Title: Sus scrofa 26S protease regulatory subunit 10B (XP_001928782.2)

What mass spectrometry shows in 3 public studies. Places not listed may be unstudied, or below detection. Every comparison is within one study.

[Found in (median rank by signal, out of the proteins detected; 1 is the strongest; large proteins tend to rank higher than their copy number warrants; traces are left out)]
* skeletal muscle	no. 630 of 1800 (2 studies, 570 to 700)
* skeletal muscle (thigh)	no. 660 of 1700 (1 study)
* skeletal muscle (upper arm)	no. 680 of 1600 (1 study)
* muscle satellite cells	no. 900 of 2700 (1 study)
* heart	no. 760 of 1700 (1 study)